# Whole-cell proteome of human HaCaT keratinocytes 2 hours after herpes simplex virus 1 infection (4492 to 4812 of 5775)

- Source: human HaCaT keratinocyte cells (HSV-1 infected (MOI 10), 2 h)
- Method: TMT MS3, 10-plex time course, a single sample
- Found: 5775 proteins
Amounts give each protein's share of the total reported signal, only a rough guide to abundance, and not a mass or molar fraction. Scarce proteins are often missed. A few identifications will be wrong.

Symbol	Accession	Abundance (ppm)
CSNK1G3	Q9Y6M4	27
CMC2	Q9NRP2	27
TOMM22	Q9NS69	27
PNPLA6	Q8IY17	27
ERBIN	Q96RT1	27
ITCH	Q96J02	27
PAXIP1	Q6ZW49	27
PI4KB	Q9UBF8	27
ZNRD2	O60232	27
RAB2B	Q8WUD1	27
SYNE1	Q8NF91	27
CRYZL1	O95825	27
TBC1D5	Q92609	27
LHPP	Q9H008	27
TADA1	Q96BN2	27
STX8	Q9UNK0	27
MTG1	Q9BT17	27
COBL	O75128	27
MCUB	Q9NWR8	27
BRCA2	P51587	27
AKAP10	O43572	27
OTUD4	Q01804	27
LCLAT1	Q6UWP7	27
MAP2	P11137	27
FAS	P25445	26
AMDHD2	Q9Y303	26
DPH2	Q9BQC3	26
WDR83	Q9BRX9	26
QKI	Q96PU8	26
DUSP14	O95147	26
SLC44A2	Q8IWA5	26
KHDC4	Q7Z7F0	26
MAPK13	O15264	26
AAMDC	Q9H7C9	26
ANKRD13A	Q8IZ07	26
PLSCR1	O15162	26
PARP12	Q9H0J9	26
UBE2S	Q16763	26
ALKBH5	Q6P6C2	26
MCFD2	Q8NI22	26
EZH1	Q92800	26
HLCS	P50747	26
TCEAL1	Q15170	26
VAMP7	P51809	26
PCGF2	P35227	26
DNAH5	Q8TE73	26
AAR2	Q9Y312	26
PTCD1	O75127	26
ENDOD1	O94919	26
USF2	Q15853	26
FAM83D	Q9H4H8	26
MON2	Q7Z3U7	26
ANAPC2	Q9UJX6	26
RBX1	P62877	26
SLC1A4	P43007	26
HCK	P08631	26
CKAP2L	Q8IYA6	26
TBC1D13	Q9NVG8	26
IPO8	O15397	26
SMYD4	Q8IYR2	26
PAK6	Q9NQU5	26
ESCO1	Q5FWF5	26
PIGO	Q8TEQ8	26
TEFM	Q96QE5	26
ACADSB	P45954	26
ECD	O95905	26
NT5C	Q8TCD5	26
SCO2	O43819	26
ANKS1A	Q92625	26
ZDHHC5	Q9C0B5	26
MORC3	Q14149	26
PIGA	P37287	26
ARHGAP27	Q6ZUM4	26
LPIN1	Q14693	26
ATP13A1	Q9HD20	26
RABEP2	Q9H5N1	26
PGRMC2	O15173	26
LPCAT3	Q6P1A2	26
TIMM22	Q9Y584	26
NDEL1	Q9GZM8	26
DAXX	Q9UER7	26
RBMX2	Q9Y388	26
CHCHD1	Q96BP2	26
NAV1	Q8NEY1	26
RMI2	Q96E14	26
SEC22B	O75396	26
ZWILCH	Q9H900	26
MRPL13	Q9BYD1	25
CELSR2	Q9HCU4	25
NXT2	Q9NPJ8	25
STK38L	Q9Y2H1	25
RAB23	Q9ULC3	25
COA1	Q9GZY4	25
ABL2	P42684	25
TAF9	Q16594	25
CORO2A	Q92828	25
PDK1	Q15118	25
ORC4	O43929	25
DAP	P51397	25
ARRDC1	Q8N5I2	25
SMURF1	Q9HCE7	25
TANGO6	Q9C0B7	25
TMEM263	Q8WUH6	25
GOSR2	O14653	25
DMXL1	Q9Y485	25
POP4	O95707	25
WWOX	Q9NZC7	25
AGAP3	Q96P47	25
MBNL2	Q5VZF2	25
PM20D2	Q8IYS1	25
DHRS11	Q6UWP2	25
ZFYVE19	Q96K21	25
PPHLN1	Q8NEY8	25
CRTC1	Q6UUV9	25
CHD5	Q8TDI0	25
ITPKC	Q96DU7	25
ARMC9	Q7Z3E5	25
PPP1R3D	O95685	25
TSC22D4	Q9Y3Q8	25
LSM4	Q9Y4Z0	25
TRMT11	Q7Z4G4	25
TBPL1	P62380	25
CDC7	O00311	25
PIK3R1	P27986	25
DNAJB14	Q8TBM8	25
MRPL54	Q6P161	25
RABL2B	Q9UNT1	25
ALPG	P10696	25
SDHAF2	Q9NX18	25
MCAT	Q8IVS2	25
ENOPH1	Q9UHY7	25
CNOT8	Q9UFF9	25
DDX51	Q8N8A6	25
PIP4K2C	Q8TBX8	25
FAM177A1	Q8N128	25
NUDT19	A8MXV4	25
LTO1	Q8WV07	25
TRPM7	Q96QT4	25
SPRYD7	Q5W111	24
MAN1A2	O60476	24
SRSF8	Q9BRL6	24
MKRN2	Q9H000	24
SDF2	Q99470	24
SDCCAG8	Q86SQ7	24
OSGEPL1	Q9H4B0	24
GRN	P28799	24
DTNBP1	Q96EV8	24
L3MBTL3	Q96JM7	24
FOXJ3	Q9UPW0	24
STX16	O14662	24
GSDMD	P57764	24
TSTD2	Q5T7W7	24
RBMXL1	Q96E39	24
SZRD1	Q7Z422	24
TMEM51	Q9NW97	24
CTNNAL1	Q9UBT7	24
NCDN	Q9UBB6	24
PAN3	Q58A45	24
CYB5B	O43169	24
EIF4E2	O60573	24
UQCC2	Q9BRT2	24
PALLD	Q8WX93	24
ATP5IF1	Q9UII2	24
WDSUB1	Q8N9V3	24
HSPBP1	Q9NZL4	24
METTL13	Q8N6R0	24
ABRAXAS1	Q6UWZ7	24
MLST8	Q9BVC4	24
ISOC2	Q96AB3	24
ANO10	Q9NW15	24
RAVER1	Q8IY67	24
CAPN7	Q9Y6W3	24
AXIN1	O15169	24
SAP30	O75446	24
JMJD1C	Q15652	24
WWTR1	Q9GZV5	24
CDT1	Q9H211	24
ARHGEF26	Q96DR7	24
BANP	Q8N9N5	24
P3H1	Q32P28	24
AAAS	Q9NRG9	24
COQ5	Q5HYK3	24
ERICH1	Q86X53	24
ARMH3	Q5T2E6	24
MFF	Q9GZY8	24
MTERF4	Q7Z6M4	23
RGS14	O43566	23
RNPS1	Q15287	23
DDX11	Q96FC9	23
POMK	Q9H5K3	23
FN1	P02751	23
RIOK3	O14730	23
UIMC1	Q96RL1	23
ADGRG6	Q86SQ4	23
CEP290	O15078	23
RPP25	Q9BUL9	23
SCAMP4	Q969E2	23
COMMD6	Q7Z4G1	23
SOX13	Q9UN79	23
MMAB	Q96EY8	23
FDX1	P10109	23
ARV1	Q9H2C2	23
RFX5	P48382	23
MLLT6	P55198	23
RALGPS2	Q86X27	23
RIPK2	O43353	23
SSR3	Q9UNL2	23
RBSN	Q9H1K0	23
DCAF16	Q9NXF7	23
POMP	Q9Y244	23
TEX264	Q9Y6I9	23
PRAG1	Q86YV5	23
AIDA	Q96BJ3	23
ARHGAP45	Q92619	23
MED25	Q71SY5	23
SRSF10	O75494	23
RPAP2	Q8IXW5	23
TMUB1	Q9BVT8	23
RANBP9	Q96S59	23
MACO1	Q8N5G2	23
FAIM	Q9NVQ4	23
CHM	P24386	23
CAMK2G	Q13555	23
ADD3	Q9UEY8	23
ST7	Q9NRC1	23
NARF	Q9UHQ1	23
GALNT4	Q8N4A0	23
TDRP	Q86YL5	23
TRIM24	O15164	23
MYH3	P11055	23
ACTR1A	P61163	23
ZNF106	Q9H2Y7	23
CYTH1	Q15438	22
IFT172	Q9UG01	22
SLC39A14	Q15043	22
KIAA0753	Q2KHM9	22
CLEC16A	Q2KHT3	22
CLK3	P49761	22
RNASEL	Q05823	22
CD47	Q08722	22
C11orf68	Q9H3H3	22
TTC9C	Q8N5M4	22
WDR45B	Q5MNZ6	22
DEF6	Q9H4E7	22
CHMP6	Q96FZ7	22
TMEM184C	Q9NVA4	22
FMNL2	Q96PY5	22
PPP6R1	Q9UPN7	22
CHCHD6	Q9BRQ6	22
TSC2	P49815	22
RPP30	P78346	22
MYC	P01106	22
NUBP2	Q9Y5Y2	22
DENND4C	Q5VZ89	22
POLR3F	Q9H1D9	22
NPC1	O15118	22
HIP1	O00291	22
ANKRD26	Q9UPS8	22
EDARADD	Q8WWZ3	22
FBXO28	Q9NVF7	22
ANAPC16	Q96DE5	22
ITGBL1	O95965	22
KSR2	Q6VAB6	22
RPUSD3	Q6P087	22
RTN3	O95197	22
RIPK4	P57078	22
DSCC1	Q9BVC3	22
DDRGK1	Q96HY6	21
PYGO2	Q9BRQ0	21
PCTP	Q9UKL6	21
KIAA2013	Q8IYS2	21
HAUS3	Q68CZ6	21
UBE2E3	Q969T4	21
PRMT7	Q9NVM4	21
MEF2D	Q14814	21
FAM83G	A6ND36	21
R3HDM1	Q15032	21
CLMN	Q96JQ2	21
MT-ATP8	P03928	21
VEZF1	Q14119	21
KCTD15	Q96SI1	21
TXNDC11	Q6PKC3	21
NCOA2	Q15596	21
GTPBP6	O43824	21
VPS35L	Q7Z3J2	21
HTRA2	O43464	21
RAP2C	Q9Y3L5	21
CNTRL	Q7Z7A1	21
LGALSL	Q3ZCW2	21
SHOC2	Q9UQ13	21
CRELD2	Q6UXH1	21
FIGNL1	Q6PIW4	21
BLOC1S2	Q6QNY1	21
GRIP1	Q9Y3R0	21
SENP1	Q9P0U3	21
SFXN4	Q6P4A7	21
TRMU	O75648	21
INO80B	Q9C086	21
DPP8	Q6V1X1	21
OTUD5	Q96G74	21
TMEM30A	Q9NV96	21
FHIP1A	Q05DH4	21
ARL2BP	Q9Y2Y0	21
SYNJ1	O43426	21
ZHX3	Q9H4I2	21
RBM12B	Q8IXT5	21
RFK	Q969G6	21
GGA2	Q9UJY4	21
PRXL2B	Q8TBF2	21
TRAPPC11	Q7Z392	21
LAMA2	P24043	21
UFSP2	Q9NUQ7	21
GPX2	P18283	21
EP300	Q09472	21
PTCD2	Q8WV60	21
DNAJC25	Q9H1X3	21
ADAP1	O75689	21
BDH1	Q02338	21
DENND4A	Q7Z401	21
USP6NL	Q92738	21
ACY1	Q03154	21